== SAC7 (Phosphoinositide phosphatase SAC7) in Arabidopsis thaliana ==

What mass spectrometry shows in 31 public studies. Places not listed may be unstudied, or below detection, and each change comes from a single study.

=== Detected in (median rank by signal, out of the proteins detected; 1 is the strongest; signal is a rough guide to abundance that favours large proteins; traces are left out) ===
- root | no. 1500 of 6600 (5 studies, 920 to 2500)
- whole plant | no. 1600 of 5600 (4 studies, 530 to 3100)
- cell suspension culture | no. 1500 of 4800 (1 study)
- leaf epidermis | no. 1400 of 3700 (1 study)
- mature pollen | no. 1800 of 3700 (1 study)
- leaf epidermis (Arabidopsis thaliana with Fusarium graminearum) | no. 1800 of 3600 (1 study)
- seedling | no. 2000 of 4500 (10 studies, middle half 1600 to 2800)
- shoot | no. 2200 of 5200 (4 studies, 1700 to 2500)
- cultured cells | no. 1900 of 3500 (3 studies, 1700 to 2900)
- seed | no. 2900 of 7800 (1 study)
- rosette | no. 2400 of 4600 (2 studies, 1600 to 3100)
- leaf | no. 2400 of 4300 (1 study)

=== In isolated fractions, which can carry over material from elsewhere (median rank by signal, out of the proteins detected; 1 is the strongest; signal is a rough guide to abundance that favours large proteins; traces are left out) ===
- root, plasma membrane | no. 910 of 4800 (1 study)
- inflorescence, nuclei-enriched extract | no. 880 of 3200 (1 study)

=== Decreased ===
- Cvi-0 vs Col-0, imbibed seeds, polysomal fraction [seeds of Arabidopsis thaliana accession Cvi-0 vs seeds of Arabidopsis thaliana accession Col-0]: 3.1× (n=3)
- 48 h white light vs 0 h (etiolated) [whole seedlings of Arabidopsis thaliana Col-0 grown 3 days in the dark]: 2× (n=3)
- 72 h white light vs 0 h (etiolated) [whole seedlings of Arabidopsis thaliana Col-0 grown 3 days in the dark]: 2.1× (n=3)
- 96 h white light vs 0 h (etiolated) [whole seedlings of Arabidopsis thaliana Col-0 grown 3 days in the dark]: 2.6× (n=3)
- carbon starvation vs control with carbon [Arabidopsis thaliana Col-0 plants]: 3.8× (n=4)